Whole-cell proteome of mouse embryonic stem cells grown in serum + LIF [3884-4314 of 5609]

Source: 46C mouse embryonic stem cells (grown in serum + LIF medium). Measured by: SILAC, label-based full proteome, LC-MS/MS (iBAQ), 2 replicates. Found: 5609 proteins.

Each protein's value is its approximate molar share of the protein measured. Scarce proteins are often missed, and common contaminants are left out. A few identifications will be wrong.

Dlgap4 (Disks large-associated protein 4): 7.4 ppm; Mindy3 (Ubiquitin carboxyl-terminal hydrolase MINDY-3): 7.4 ppm; Nfx1 (Transcriptional repressor NF-X1): 7.4 ppm; Ilrun (Protein ILRUN): 7.4 ppm; Ipo8 (Importin-8): 7.4 ppm; Taf1d (TATA box-binding protein-associated factor RNA polymerase I subunit D): 7.4 ppm; Ctc1 (CST complex subunit CTC1): 7.4 ppm; Aldh1l1 (Cytosolic 10-formyltetrahydrofolate dehydrogenase): 7.4 ppm; Stk10 (Serine/threonine-protein kinase 10): 7.4 ppm; Nepro (Nucleolus and neural progenitor protein): 7.4 ppm; Arfgef2 (Brefeldin A-inhibited guanine nucleotide-exchange protein 2): 7.4 ppm; Leng8 (Leukocyte receptor cluster member 8 homolog): 7.3 ppm; Ptpn12 (Tyrosine-protein phosphatase non-receptor type 12): 7.3 ppm; Npat (Protein NPAT): 7.3 ppm; Q9CYI0 (Protein Njmu-R1): 7.3 ppm; Gbp2 (Guanylate-binding protein 2): 7.3 ppm; Camsap3 (Calmodulin-regulated spectrin-associated protein 3): 7.3 ppm.
Pex11b (Peroxisomal membrane protein 11B): 7.3 ppm; Taok1 (Serine/threonine-protein kinase TAO1): 7.3 ppm; Mipep (Mitochondrial intermediate peptidase): 7.2 ppm; Ttc38 (Tetratricopeptide repeat protein 38): 7.2 ppm; Rad9a (Cell cycle checkpoint control protein RAD9A): 7.2 ppm; Tyw3 (tRNA wybutosine-synthesizing protein 3 homolog): 7.2 ppm; Plod1 (Procollagen-lysine,2-oxoglutarate 5-dioxygenase 1): 7.2 ppm; Aurkc (Aurora kinase C): 7.2 ppm; Gak (Cyclin-G-associated kinase): 7.2 ppm; Ears2 (Nondiscriminating glutamyl-tRNA synthetase EARS2, mitochondrial): 7.2 ppm; Tubgcp4 (Gamma-tubulin complex component 4): 7.2 ppm; Tln2 (Talin-2): 7.2 ppm; Tmco6 (Transmembrane and coiled-coil domain-containing protein 6): 7.2 ppm; Arfgap1 (ADP-ribosylation factor GTPase-activating protein 1): 7.2 ppm; Pnkd (Probable thioesterase PNKD): 7.2 ppm; Nme4 (Nucleoside diphosphate kinase, mitochondrial): 7.2 ppm; Tle4/Tle1 (Transducin-like enhancer protein 4): 7.1 ppm.
Phospho1 (Phosphoethanolamine/phosphocholine phosphatase): 7.1 ppm; Polr3e (DNA-directed RNA polymerase III subunit RPC5): 7.1 ppm; Bap1 (Ubiquitin carboxyl-terminal hydrolase BAP1): 7.1 ppm; Zzef1 (Zinc finger ZZ-type and EF-hand domain-containing protein 1): 7.1 ppm; Tm7sf3 (Transmembrane 7 superfamily member 3): 7.1 ppm; Rrp1 (Ribosomal RNA processing protein 1 homolog A): 7.1 ppm; Thada (tRNA (32-2'-O)-methyltransferase regulator THADA): 7.1 ppm; Tmem41b (Transmembrane protein 41B): 7.1 ppm; L2hgdh (L-2-hydroxyglutarate dehydrogenase, mitochondrial): 7.1 ppm; Q8C5K5 (Uncharacterized protein CXorf38 homolog): 7.1 ppm; Usp38 (Ubiquitin carboxyl-terminal hydrolase 38): 7.1 ppm; Kdm4c (Lysine-specific demethylase 4C): 7.1 ppm; Rabgef1 (Rab5 GDP/GTP exchange factor): 7.1 ppm; Agrn (Agrin): 7.1 ppm; Aplp2 (Amyloid beta precursor like protein 2): 7.1 ppm; Cc2d1a (Coiled-coil and C2 domain-containing protein 1A): 7.1 ppm; Kif1b (Kinesin-like protein KIF1B): 7 ppm.
Retreg3 (Reticulophagy regulator 3): 7 ppm; Ubap1 (Ubiquitin-associated protein 1): 7 ppm; Bcar1 (Breast cancer anti-estrogen resistance protein 1): 7 ppm; Pex3 (Peroxisomal biogenesis factor 3): 7 ppm; Zgpat (Zinc finger CCCH-type with G patch domain-containing protein): 7 ppm; Dync1li2 (Cytoplasmic dynein 1 light intermediate chain 2): 7 ppm; Rnf187 (E3 ubiquitin-protein ligase RNF187): 7 ppm; Ppfibp1 (Liprin-beta-1): 7 ppm; Lgmn (Legumain): 7 ppm; Alg2 (Alpha-1,3/1,6-mannosyltransferase ALG2): 7 ppm; Tor3a (Torsin-3A): 7 ppm; Dph2 (2-(3-amino-3-carboxypropyl)histidine synthase subunit 2): 7 ppm; Epb41l1 (Band 4.1-like protein 1): 7 ppm; Vps53 (Vacuolar protein sorting-associated protein 53 homolog): 7 ppm; Wac (WW domain-containing adapter protein with coiled-coil): 7 ppm; Ten1 (CST complex subunit TEN1): 7 ppm, found in 1 of 2; Bod1l (Biorientation of chromosomes in cell division protein 1-like 1): 7 ppm.
Rcor1 (REST corepressor 1): 6.9 ppm; Mdp1 (Magnesium-dependent phosphatase 1): 6.9 ppm; Dag1 (Dystroglycan 1): 6.9 ppm; Mcm10 (Protein MCM10 homolog): 6.9 ppm; Mtor (Serine/threonine-protein kinase mTOR): 6.9 ppm; Exoc8 (Exocyst complex component 8): 6.9 ppm; Epha4 (Ephrin type-A receptor 4): 6.9 ppm; Usp36 (Ubiquitin carboxyl-terminal hydrolase 36): 6.9 ppm; Slmap (Sarcolemmal membrane-associated protein): 6.9 ppm; Tmem120a (Transmembrane protein 120A): 6.9 ppm; Dmtn (Dematin): 6.9 ppm; Ddx11 (ATP-dependent DNA helicase DDX11): 6.9 ppm; Sqstm1 (Sequestosome-1): 6.9 ppm; Ptgr2 (Prostaglandin reductase 2): 6.9 ppm; Strn (Striatin): 6.9 ppm; Lyplal1 (Lysophospholipase-like protein 1): 6.9 ppm; Rnf25 (E3 ubiquitin-protein ligase RNF25): 6.9 ppm.
Msh3 (DNA mismatch repair protein Msh3): 6.8 ppm; Hes1 (Transcription factor HES-1): 6.8 ppm; Zscan10 (Zinc finger and SCAN domain-containing protein 10): 6.8 ppm; Polrmt (DNA-directed RNA polymerase, mitochondrial): 6.8 ppm; Parp2 (Poly [ADP-ribose] polymerase 2): 6.8 ppm; Atad5 (ATPase family AAA domain-containing protein 5): 6.8 ppm; Prcp (Lysosomal Pro-X carboxypeptidase): 6.8 ppm; Iba57 (Iron-sulfur cluster assembly factor IBA57, mitochondrial): 6.8 ppm; Man2b1 (Lysosomal alpha-mannosidase): 6.8 ppm; Atf7ip (Activating transcription factor 7-interacting protein 1): 6.8 ppm; Ints14 (Integrator complex subunit 14): 6.8 ppm; Ccdc97 (Coiled-coil domain-containing protein 97): 6.7 ppm; Ctsa (Lysosomal protective protein): 6.7 ppm; Tsen2 (tRNA-splicing endonuclease subunit Sen2): 6.7 ppm; Rpusd2 (Pseudouridylate synthase RPUSD2): 6.7 ppm; Cttnbp2nl (CTTNBP2 N-terminal-like protein): 6.7 ppm; Map4k4 (Mitogen-activated protein kinase kinase kinase kinase 4): 6.7 ppm.
Comtd1 (Catechol O-methyltransferase domain-containing protein 1): 6.7 ppm; Cdca7 (Cell division cycle-associated protein 7): 6.7 ppm; Alad (Delta-aminolevulinic acid dehydratase): 6.7 ppm; Cnot7 (CCR4-NOT transcription complex subunit 7): 6.7 ppm; Mybl2 (Myb-related protein B): 6.7 ppm; Mapda (N6-Methyl-AMP deaminase): 6.6 ppm; Usp16 (Ubiquitin carboxyl-terminal hydrolase 16): 6.6 ppm; Pcyox1l (Prenylcysteine oxidase 1-like): 6.6 ppm; Nsun5 (28S rRNA (cytosine-C(5))-methyltransferase): 6.6 ppm; Clasp2 (CLIP-associating protein 2): 6.6 ppm; Cadm1 (Cell adhesion molecule 1): 6.6 ppm; Dus3l (tRNA-dihydrouridine(47) synthase [NAD(P)(+)]-like): 6.6 ppm; Samd1 (Sterile alpha motif domain-containing protein 1): 6.6 ppm; Fbxo15 (F-box only protein 15): 6.6 ppm; Pnisr (Arginine/serine-rich protein PNISR): 6.6 ppm; Pnpla6 (Patatin-like phospholipase domain-containing protein 6): 6.6 ppm; Bloc1s4 (Biogenesis of lysosome-related organelles complex 1 subunit 4): 6.6 ppm.
Ppp6r1 (Serine/threonine-protein phosphatase 6 regulatory subunit 1): 6.6 ppm; Emsy (BRCA2-interacting transcriptional repressor EMSY): 6.6 ppm; Frmd8 (FERM domain-containing protein 8): 6.5 ppm; Rad17 (Cell cycle checkpoint protein RAD17): 6.5 ppm; Dis3l2 (DIS3-like exonuclease 2): 6.5 ppm; Kdm4a (Lysine-specific demethylase 4A): 6.5 ppm; Ankrd49 (Ankyrin repeat domain-containing protein 49): 6.5 ppm; Gstz1 (Maleylacetoacetate isomerase): 6.5 ppm; Vipas39 (Spermatogenesis-defective protein 39 homolog): 6.5 ppm; Sike1 (Suppressor of IKBKE 1): 6.5 ppm; Edem3 (ER degradation-enhancing alpha-mannosidase-like protein 3): 6.5 ppm; Arid3b (AT-rich interactive domain-containing protein 3B): 6.5 ppm; Arid4a (AT-rich interactive domain-containing protein 4A): 6.5 ppm; Prmt7 (Protein arginine N-methyltransferase 7): 6.5 ppm; Ncapg2 (Condensin-2 complex subunit G2): 6.5 ppm; Ndufb6 (NADH dehydrogenase [ubiquinone] 1 beta subcomplex subunit 6): 6.4 ppm; Mtbp (Mdm2-binding protein): 6.4 ppm.
Tra2a (Transformer-2 protein homolog alpha): 6.4 ppm; Pkn1 (Serine/threonine-protein kinase N1): 6.4 ppm; Pank4 (4'-phosphopantetheine phosphatase): 6.4 ppm; Gstt3 (Glutathione S-transferase theta-3): 6.4 ppm; Sepsecs (O-phosphoseryl-tRNA(Sec) selenium transferase): 6.4 ppm; Men1 (Menin): 6.4 ppm; Dsg2 (Desmoglein-2): 6.4 ppm; Nat2/Nat3/Nat1 (Arylamine N-acetyltransferase 2): 6.4 ppm; Ezh1 (Histone-lysine N-methyltransferase EZH1): 6.4 ppm; Dpf1 (Zinc finger protein neuro-d4): 6.4 ppm; Git2 (ARF GTPase-activating protein GIT2): 6.4 ppm; Adnp2 (Activity-dependent neuroprotector homeobox protein 2): 6.4 ppm; Ascc3 (Activating signal cointegrator 1 complex subunit 3): 6.4 ppm; Gjb3 (Gap junction beta-3 protein): 6.4 ppm; Cbr4 (3-oxoacyl-[acyl-carrier-protein] reductase): 6.4 ppm; Acad11 (Acyl-CoA dehydrogenase family member 11): 6.4 ppm; Rmnd5a (E3 ubiquitin-protein ligase RMND5A): 6.4 ppm.
Rad51c (DNA repair protein RAD51 homolog 3): 6.4 ppm; Trappc11 (Trafficking protein particle complex subunit 11): 6.3 ppm; Nat9 (Alpha/beta-tubulin-N-acetyltransferase 9): 6.3 ppm; Anapc1 (Anaphase-promoting complex subunit 1): 6.3 ppm; Actr10 (Actin-related protein 10): 6.3 ppm; Inpp5b (Type II inositol 1,4,5-trisphosphate 5-phosphatase): 6.3 ppm; Xpo4 (Exportin-4): 6.3 ppm; Gnaq (Guanine nucleotide-binding protein G(q) subunit alpha): 6.3 ppm; Golga3 (Golgin subfamily A member 3): 6.3 ppm; Pcif1 (mRNA (2'-O-methyladenosine-N(6)-)-methyltransferase): 6.3 ppm; Cdc6 (Cell division control protein 6 homolog): 6.3 ppm; Klc1 (Kinesin light chain 1): 6.3 ppm; Rcbtb2 (RCC1 and BTB domain-containing protein 2): 6.3 ppm; Fgd1 (FYVE, RhoGEF and PH domain-containing protein 1): 6.3 ppm; Arnt (Aryl hydrocarbon receptor nuclear translocator): 6.3 ppm; Resf1 (Retroelement silencing factor 1): 6.3 ppm; Dipk2a (Divergent protein kinase domain 2A): 6.3 ppm.
Vps35l (VPS35 endosomal protein-sorting factor-like): 6.3 ppm; Cox18 (Cytochrome c oxidase assembly protein COX18, mitochondrial): 6.3 ppm; Rps6ka3 (Ribosomal protein S6 kinase alpha-3): 6.3 ppm; Vps18 (Vacuolar protein sorting-associated protein 18 homolog): 6.3 ppm; Ndufaf5 (Arginine-hydroxylase NDUFAF5, mitochondrial): 6.2 ppm; Iqgap2 (Ras GTPase-activating-like protein IQGAP2): 6.2 ppm; Tada1 (Transcriptional adapter 1): 6.2 ppm; Kctd3 (BTB/POZ domain-containing protein KCTD3): 6.2 ppm; Eif4enif1 (Eukaryotic translation initiation factor 4E transporter): 6.2 ppm; Ufsp2 (Ufm1-specific protease 2): 6.2 ppm; Ep300 (Histone acetyltransferase p300): 6.2 ppm; Bcl2l13 (Bcl-2-like protein 13): 6.2 ppm; Tnip1 (TNFAIP3-interacting protein 1): 6.2 ppm; Terf2ip (Telomeric repeat-binding factor 2-interacting protein 1): 6.2 ppm; Paxip1 (PAX-interacting protein 1): 6.2 ppm; Wwc2 (Protein WWC2): 6.2 ppm; Rbm12b2 (RNA-binding protein 12B-B): 6.2 ppm.
Q8R3Y5 (Uncharacterized protein C19orf47 homolog): 6.2 ppm; Ankrd9 (Ankyrin repeat domain-containing protein 9): 6.1 ppm; Rap2c/Rap2a (Ras-related protein Rap-2c): 6.1 ppm; Cenpe (Centromere-associated protein E): 6.1 ppm; Rbm45 (RNA-binding protein 45): 6.1 ppm; Sqle (Squalene monooxygenase): 6.1 ppm; Rnaseh1 (Ribonuclease H1): 6.1 ppm; Rpia (Ribose-5-phosphate isomerase): 6.1 ppm; Rufy3 (Protein RUFY3): 6.1 ppm; Elmo2 (Engulfment and cell motility protein 2): 6.1 ppm; Zfyve21 (Zinc finger FYVE domain-containing protein 21): 6.1 ppm; Mcu (Calcium uniporter protein, mitochondrial): 6.1 ppm, found in 1 of 2; Znf143 (Zinc finger protein 143): 6.1 ppm; Prkcd (Protein kinase C delta type): 6.1 ppm; Oxr1 (Oxidation resistance protein 1): 6.1 ppm; Lrch2 (Leucine-rich repeat and calponin homology domain-containing protein 2): 6.1 ppm; Zc2hc1a (Zinc finger C2HC domain-containing protein 1A): 6.1 ppm.
Fah (Fumarylacetoacetase): 6 ppm; Fbxo3 (F-box only protein 3): 6 ppm; Ibtk (Inhibitor of Bruton tyrosine kinase): 6 ppm; Ensa (Alpha-endosulfine): 6 ppm; Eps8 (Epidermal growth factor receptor kinase substrate 8): 6 ppm; Kbtbd8 (Kelch repeat and BTB domain-containing protein 8): 6 ppm; Gsk3a (Glycogen synthase kinase-3 alpha): 6 ppm; Ireb2 (Iron-responsive element-binding protein 2): 6 ppm; Zc3h13 (Zinc finger CCCH domain-containing protein 13): 6 ppm; Kif3c/Kif3b (Kinesin-like protein KIF3C): 6 ppm; Elmo1 (Engulfment and cell motility protein 1): 6 ppm; Coprs (Coordinator of PRMT5 and differentiation stimulator): 6 ppm, found in 1 of 2; Coro1a (Coronin-1A): 6 ppm; Unc119 (Protein unc-119 homolog A): 5.9 ppm; Rap1a (Ras-related protein Rap-1A): 5.9 ppm; Mtpap (Poly(A) RNA polymerase, mitochondrial): 5.9 ppm; Rpusd4 (Pseudouridylate synthase RPUSD4, mitochondrial): 5.9 ppm.
Kif5c (Kinesin heavy chain isoform 5C): 5.9 ppm; Rabep1 (Rab GTPase-binding effector protein 1): 5.9 ppm; Acbd3 (Golgi resident protein GCP60): 5.9 ppm; Phf8 (Histone lysine demethylase PHF8): 5.9 ppm; Smg6 (Telomerase-binding protein EST1A): 5.9 ppm; Foxred1 (FAD-dependent oxidoreductase domain-containing protein 1): 5.9 ppm; Adgre5 (Adhesion G protein-coupled receptor E5): 5.9 ppm; Zdhhc13 (Palmitoyltransferase ZDHHC13): 5.9 ppm; Rbm38/Rbm24 (RNA-binding protein 38): 5.8 ppm; Mospd2 (Motile sperm domain-containing protein 2): 5.8 ppm; Nt5c3a (Cytosolic 5'-nucleotidase 3A): 5.8 ppm; Ripk1 (Receptor-interacting serine/threonine-protein kinase 1): 5.8 ppm; Pole (DNA polymerase epsilon catalytic subunit A): 5.8 ppm; Elavl3 (ELAV-like protein 3): 5.8 ppm; Abcb10 (ATP-binding cassette sub-family B member 10, mitochondrial): 5.8 ppm; Stx18 (Syntaxin-18): 5.8 ppm; Ddx59 (Probable ATP-dependent RNA helicase DDX59): 5.8 ppm.
Med6 (Mediator of RNA polymerase II transcription subunit 6): 5.8 ppm; Dock1 (Dedicator of cytokinesis protein 1): 5.8 ppm; Phf14 (PHD finger protein 14): 5.8 ppm; Polr3f (DNA-directed RNA polymerase III subunit RPC6): 5.8 ppm; Blm (RecQ-like DNA helicase BLM): 5.7 ppm; Sp3 (Transcription factor Sp3): 5.7 ppm; Ppp1r12c (Protein phosphatase 1 regulatory subunit 12C): 5.7 ppm; Plxna1 (Plexin-A1): 5.7 ppm; Morc1 (MORC family CW-type zinc finger protein 1): 5.7 ppm; Tor1b (Torsin-1B): 5.7 ppm; Ubqln2 (Ubiquilin-2): 5.7 ppm; Castor1/Castor2 (Cytosolic arginine sensor for mTORC1 subunit 1): 5.7 ppm; Rdh13 (Retinol dehydrogenase 13): 5.7 ppm; Dtwd2 (tRNA-uridine aminocarboxypropyltransferase 2): 5.7 ppm; Ahdc1 (Transcription factor Gibbin): 5.7 ppm; Cep131 (Centrosomal protein of 131 kDa): 5.7 ppm; Pan2 (PAN2-PAN3 deadenylation complex catalytic subunit Pan2): 5.7 ppm.
Fra10ac1 (Protein FRA10AC1 homolog): 5.7 ppm; Atg101 (Autophagy-related protein 101): 5.6 ppm; Nsun6 (tRNA (cytosine(72)-C(5))-methyltransferase NSUN6): 5.6 ppm; Dhtkd1 (2-oxoadipate dehydrogenase complex component E1): 5.6 ppm; Ecd (Protein ecdysoneless homolog): 5.6 ppm; Cdk8/Cdk19 (Cyclin-dependent kinase 8): 5.6 ppm; Rngtt (mRNA-capping enzyme): 5.6 ppm; Lonp2 (Lon protease homolog 2, peroxisomal): 5.6 ppm; Vps51 (Vacuolar protein sorting-associated protein 51 homolog): 5.6 ppm; Ephx1 (Epoxide hydrolase 1): 5.6 ppm; Lrp2 (Low-density lipoprotein receptor-related protein 2): 5.6 ppm; Fgfr1op2 (FGFR1 oncogene partner 2 homolog): 5.6 ppm; Med23 (Mediator of RNA polymerase II transcription subunit 23): 5.6 ppm; Scyl2 (SCY1-like protein 2): 5.6 ppm; Prrc2b (Protein PRRC2B): 5.6 ppm; Cop1 (E3 ubiquitin-protein ligase COP1): 5.6 ppm; Bend3 (BEN domain-containing protein 3): 5.6 ppm.
Rock1 (Rho-associated protein kinase 1): 5.6 ppm; Pgs1 (CDP-diacylglycerol--glycerol-3-phosphate 3-phosphatidyltransferase, mitochondrial): 5.6 ppm; P4ha2 (Prolyl 4-hydroxylase subunit alpha-2): 5.6 ppm; Mzt1 (Mitotic-spindle organizing protein 1): 5.6 ppm; Nthl1 (Endonuclease III-like protein 1): 5.6 ppm; Gdf3 (Growth/differentiation factor 3): 5.6 ppm; Mettl18 (Histidine protein methyltransferase 1 homolog): 5.6 ppm; Nkap (NF-kappa-B-activating protein): 5.5 ppm; Clk3 (Dual specificity protein kinase CLK3): 5.5 ppm; Fam193a (Protein FAM193A): 5.5 ppm; Fem1b (Protein fem-1 homolog B): 5.5 ppm; Gdpgp1 (GDP-D-glucose phosphorylase 1): 5.5 ppm; Ralbp1 (RalA-binding protein 1): 5.5 ppm; Kansl3 (KAT8 regulatory NSL complex subunit 3): 5.5 ppm; Capn2 (Calpain-2 catalytic subunit): 5.5 ppm; Lcmt2 (tRNA wybutosine-synthesizing protein 4): 5.5 ppm; Naa16 (N-alpha-acetyltransferase 16, NatA auxiliary subunit): 5.5 ppm.
Vps37c (Vacuolar protein sorting-associated protein 37C): 5.5 ppm; Bud23 (18S rRNA (guanine-N(7))-methyltransferase): 5.4 ppm; Pex10 (Peroxisome biogenesis factor 10): 5.4 ppm; Papolg (Poly(A) polymerase gamma): 5.4 ppm; Gopc (Golgi-associated PDZ and coiled-coil motif-containing protein): 5.4 ppm; Rad54l (DNA repair and recombination protein RAD54-like): 5.4 ppm; Kank3 (KN motif and ankyrin repeat domain-containing protein 3): 5.4 ppm; Atp6ap1 (V-type proton ATPase subunit S1): 5.4 ppm; Avl9 (Late secretory pathway protein AVL9 homolog): 5.4 ppm; Uaca (Uveal autoantigen with coiled-coil domains and ankyrin repeats): 5.4 ppm; Hsdl1 (Inactive hydroxysteroid dehydrogenase-like protein 1): 5.4 ppm; Aak1 (AP2-associated protein kinase 1): 5.4 ppm; Pip4p2 (Type 2 phosphatidylinositol 4,5-bisphosphate 4-phosphatase): 5.4 ppm; Sfswap (Splicing factor, suppressor of white-apricot homolog): 5.4 ppm; Prmt9 (Protein arginine N-methyltransferase 9): 5.4 ppm; Cyb5r4 (Cytochrome b5 reductase 4): 5.4 ppm; Parl (Presenilin-associated rhomboid-like protein, mitochondrial): 5.4 ppm.
Cbll1 (E3 ubiquitin-protein ligase Hakai): 5.3 ppm; Zdbf2 (DBF4-type zinc finger-containing protein 2 homolog): 5.3 ppm; Ogfod1 (Prolyl 3-hydroxylase OGFOD1): 5.3 ppm; Tstd3 (Thiosulfate sulfurtransferase/rhodanese-like domain-containing protein 3): 5.3 ppm; Otud6a (OTU domain-containing protein 6A): 5.3 ppm; Mapk8/Mapk10 (Mitogen-activated protein kinase 8): 5.3 ppm; Arvcf (Splicing regulator ARVCF): 5.3 ppm; Crbn (Protein cereblon): 5.3 ppm; Znf296 (Zinc finger protein 296): 5.3 ppm; Ptbp3 (Polypyrimidine tract-binding protein 3): 5.3 ppm; Slc25a12 (Electrogenic aspartate/glutamate antiporter SLC25A12, mitochondrial): 5.3 ppm; Cdca7l (Cell division cycle-associated 7-like protein): 5.3 ppm; Usp24 (Ubiquitin carboxyl-terminal hydrolase 24): 5.3 ppm; Snrnp48 (U11/U12 small nuclear ribonucleoprotein 48 kDa protein): 5.3 ppm; Rbsn (Rabenosyn-5): 5.3 ppm; Ncapd3 (Condensin-2 complex subunit D3): 5.3 ppm; Rnf10 (E3 ubiquitin-protein ligase RNF10): 5.3 ppm.
Tmem43 (Transmembrane protein 43): 5.3 ppm; Agap1 (Arf-GAP with GTPase, ANK repeat and PH domain-containing protein 1): 5.3 ppm; Ddx55 (ATP-dependent RNA helicase DDX55): 5.2 ppm; Slc11a2 (Natural resistance-associated macrophage protein 2): 5.2 ppm; Chm (Rab proteins geranylgeranyltransferase component A 1): 5.2 ppm; Sec11c (Signal peptidase complex catalytic subunit SEC11C): 5.2 ppm; Tdp1 (Tyrosyl-DNA phosphodiesterase 1): 5.2 ppm; Fam111a (Serine protease FAM111A): 5.2 ppm; Ndufb11 (NADH dehydrogenase [ubiquinone] 1 beta subcomplex subunit 11, mitochondrial): 5.2 ppm; Dpp9 (Dipeptidyl peptidase 9): 5.2 ppm; Dip2b (Disco-interacting protein 2 homolog B): 5.2 ppm; Deptor (DEP domain-containing mTOR-interacting protein): 5.2 ppm; Abl2 (Tyrosine-protein kinase ABL2): 5.2 ppm; Mrpl14 (Large ribosomal subunit protein uL14m): 5.2 ppm; Hdac3 (Histone deacetylase 3): 5.2 ppm; Dhrs13 (Dehydrogenase/reductase SDR family member 13): 5.2 ppm; Hspa1a/Hspa1b (Heat shock 70 kDa protein 1A): 5.1 ppm.
Tsr3 (18S rRNA aminocarboxypropyltransferase): 5.1 ppm; Mtif2 (Translation initiation factor IF-2, mitochondrial): 5.1 ppm; Pex13 (Peroxisomal membrane protein PEX13): 5.1 ppm; Peg10 (Retrotransposon-derived protein PEG10): 5.1 ppm, found in 1 of 2; Taf1a (TATA box-binding protein-associated factor RNA polymerase I subunit A): 5.1 ppm; Lrrfip1 (Leucine-rich repeat flightless-interacting protein 1): 5.1 ppm; Uck1 (Uridine-cytidine kinase 1): 5.1 ppm; Cep41 (Centrosomal protein of 41 kDa): 5.1 ppm; Htt (Huntingtin): 5.1 ppm; Tulp3 (Tubby-related protein 3): 5.1 ppm; Ptcd1 (Pentatricopeptide repeat-containing protein 1, mitochondrial): 5.1 ppm; Klhl11 (Kelch-like protein 11): 5.1 ppm; Tab1 (TGF-beta-activated kinase 1 and MAP3K7-binding protein 1): 5.1 ppm; Coa6 (Cytochrome c oxidase assembly factor 6 homolog): 5.1 ppm; Hsd17b8 ((3R)-3-hydroxyacyl-CoA dehydrogenase): 5.1 ppm; Lin52 (Protein lin-52 homolog): 5 ppm; Eif4e2 (Eukaryotic translation initiation factor 4E type 2): 5 ppm.
Gmpr (GMP reductase 1): 5 ppm; Rad51b (DNA repair protein RAD51 homolog 2): 5 ppm; Phf10 (PHD finger protein 10): 5 ppm; Mcm9 (DNA helicase MCM9): 5 ppm; Topors (E3 ubiquitin-protein ligase Topors): 5 ppm; Ess2 (Splicing factor ESS-2 homolog): 5 ppm; Nfkb1 (Nuclear factor NF-kappa-B p105 subunit): 5 ppm; Tspan31 (Tetraspanin-31): 5 ppm; Rab6b (Ras-related protein Rab-6B): 5 ppm; Btrc (F-box/WD repeat-containing protein 1A): 5 ppm; Dclk2 (Serine/threonine-protein kinase DCLK2): 5 ppm; Plpp3 (Phospholipid phosphatase 3): 5 ppm; Hspa2 (Heat shock-related 70 kDa protein 2): 5 ppm; Clip1 (CAP-Gly domain-containing linker protein 1): 5 ppm; Hmgcr (3-hydroxy-3-methylglutaryl-coenzyme A reductase): 5 ppm; Zbtb44 (Zinc finger and BTB domain-containing protein 44): 5 ppm; Scamp1 (Secretory carrier-associated membrane protein 1): 5 ppm.
Kif18b (Kinesin-like protein KIF18B): 5 ppm; Ocrl (Inositol polyphosphate 5-phosphatase OCRL): 5 ppm; Ppp1r21 (Protein phosphatase 1 regulatory subunit 21): 5 ppm; Xrcc4 (DNA repair protein XRCC4): 5 ppm; Tcf20 (Transcription factor 20): 5 ppm; Serhl (Serine hydrolase-like protein): 5 ppm; Itpr3 (Inositol 1,4,5-trisphosphate-gated calcium channel ITPR3): 5 ppm; Trappc2l (Trafficking protein particle complex subunit 2-like protein): 5 ppm; Wrap53 (Telomerase Cajal body protein 1): 4.9 ppm; Stk17b (Serine/threonine-protein kinase 17B): 4.9 ppm; Trub2 (Pseudouridylate synthase TRUB2, mitochondrial): 4.9 ppm; Rogdi (Protein rogdi homolog): 4.9 ppm; Gtf2h4 (General transcription factor IIH subunit 4): 4.9 ppm; Terf2 (Telomeric repeat-binding factor 2): 4.9 ppm; Serpinb1a (Leukocyte elastase inhibitor A): 4.9 ppm; Spast (Spastin): 4.9 ppm; Bcs1l (Mitochondrial chaperone BCS1): 4.9 ppm.
Cep97 (Centrosomal protein of 97 kDa): 4.9 ppm; Ndrg3 (Protein NDRG3): 4.9 ppm; Mier2 (Mesoderm induction early response protein 2): 4.9 ppm; Sapcd2 (Suppressor APC domain-containing protein 2): 4.9 ppm; Os9 (Protein OS-9): 4.9 ppm; Mycbp2 (E3 ubiquitin-protein ligase MYCBP2): 4.9 ppm; Dapp1 (Dual adapter for phosphotyrosine and 3-phosphotyrosine and 3-phosphoinositide): 4.9 ppm; Map2k3 (Dual specificity mitogen-activated protein kinase kinase 3): 4.9 ppm; Chd2 (Chromodomain-helicase-DNA-binding protein 2): 4.9 ppm; Klhl22 (Kelch-like protein 22): 4.8 ppm; Nhlrc2 (NHL repeat-containing protein 2): 4.8 ppm; Tmem115 (Transmembrane protein 115): 4.8 ppm; Dnmbp (Dynamin-binding protein): 4.8 ppm; Prrc1 (Protein PRRC1): 4.8 ppm; Cactin (Splicing factor Cactin): 4.8 ppm; Maz (Myc-associated zinc finger protein): 4.8 ppm; Pex6 (Peroxisomal ATPase PEX6): 4.8 ppm.
Map2k2 (Dual specificity mitogen-activated protein kinase kinase 2): 4.8 ppm; Myl6b (Myosin light chain 6B): 4.8 ppm; Spop (Speckle-type POZ protein): 4.8 ppm; Rnf213 (E3 ubiquitin-protein ligase RNF213): 4.8 ppm; Abcc1 (Multidrug resistance-associated protein 1): 4.8 ppm; Macrod1 (ADP-ribose glycohydrolase MACROD1): 4.8 ppm; Smyd2 (N-lysine methyltransferase SMYD2): 4.8 ppm; Ift27 (Intraflagellar transport protein 27 homolog): 4.8 ppm; Eef2k (Eukaryotic elongation factor 2 kinase): 4.8 ppm; Adat1 (tRNA-specific adenosine deaminase 1): 4.8 ppm; Rnf115 (E3 ubiquitin-protein ligase RNF115): 4.8 ppm; Fam234a (Protein FAM234A): 4.8 ppm; Mbtd1 (MBT domain-containing protein 1): 4.8 ppm; Appl2 (DCC-interacting protein 13-beta): 4.8 ppm; Lman2l (VIP36-like protein): 4.8 ppm; Pkp4 (Plakophilin-4): 4.8 ppm; Gprasp1 (G-protein coupled receptor-associated sorting protein 1): 4.7 ppm.
Phip (PH-interacting protein): 4.7 ppm; Znf330 (Zinc finger protein 330): 4.7 ppm; Npc1 (NPC intracellular cholesterol transporter 1): 4.7 ppm; Asap1 (Arf-GAP with SH3 domain, ANK repeat and PH domain-containing protein 1): 4.7 ppm; Camk1d/Camk1 (Calcium/calmodulin-dependent protein kinase type 1D): 4.7 ppm; Ing3 (Inhibitor of growth protein 3): 4.7 ppm.